== CCAR2 (Cell cycle and apoptosis regulator 2) in Macaca fascicularis ==

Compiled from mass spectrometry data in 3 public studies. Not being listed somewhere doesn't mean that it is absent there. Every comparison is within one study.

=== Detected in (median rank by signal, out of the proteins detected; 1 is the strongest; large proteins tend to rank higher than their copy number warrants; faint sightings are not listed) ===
cerebral cortex	no. 2000 of 5300 (1 study)
spinal cord	no. 2600 of 5200 (1 study)
liver	no. 2400 of 4300 (1 study)

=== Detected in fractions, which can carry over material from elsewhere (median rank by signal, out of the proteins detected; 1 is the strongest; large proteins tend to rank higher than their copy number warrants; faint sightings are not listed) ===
cerebral cortex, synaptosomes	no. 2400 of 7900 (1 study)